== Homo sapiens MROH9 (Maestro heat-like repeat-containing protein family member 9) ==

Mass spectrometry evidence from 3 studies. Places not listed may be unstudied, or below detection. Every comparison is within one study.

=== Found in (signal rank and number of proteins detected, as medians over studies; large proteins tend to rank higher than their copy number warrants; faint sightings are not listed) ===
- iPSC-derived neural stem cells: rank 380 of 1500 (1 study)
- iPSC-derived neural stem cells (Homo sapiens with Dengue virus): rank 580 of 1500 (1 study)
- iPSC-derived neural stem cells (Homo sapiens with Zika virus): rank 970 of 1500 (1 study)
- decidua: rank 1300 of 1900 (1 study)

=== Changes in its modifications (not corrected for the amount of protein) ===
- S354 and/or S357 phosphorylation (Q5TGP6): differentiated human SGBS adipocytes at day 12; 2 µM rosiglitazone vs solvent control: 2.7-fold higher (n=4)
- S354 and/or S357 phosphorylation (Q5TGP6): differentiated human SGBS adipocytes at day 12 vs human SGBS preadipocytes; differentiated adipocytes (solvent) vs preadipocytes: 1.7-fold lower (n=4)
- T344 phosphorylation (Q5TGP6): differentiated human SGBS adipocytes at day 12; 2 µM rosiglitazone vs solvent control: 3-fold higher (n=4)
- T344 phosphorylation (Q5TGP6): differentiated human SGBS adipocytes at day 12 vs human SGBS preadipocytes; differentiated adipocytes (solvent) vs preadipocytes: 2-fold lower (n=4)